# osbpl2b (Oxysterol-binding protein), Danio rerio

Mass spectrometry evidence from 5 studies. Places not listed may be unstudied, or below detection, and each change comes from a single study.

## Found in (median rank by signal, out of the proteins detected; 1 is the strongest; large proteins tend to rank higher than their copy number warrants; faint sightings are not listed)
- PAC2 cells — no. 1300 of 6400 (1 study)
- liver — no. 1300 of 5200 (1 study)
- embryo — no. 2800 of 5700 (2 studies, 1600 to 4100)
- larval trunk — no. 4400 of 6800 (1 study)

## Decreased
- zebrafish PAC2 embryonic cell line cultured cells | day 28 (late stationary phase) vs day 4 (early exponential phase) | 1.8× (n=3)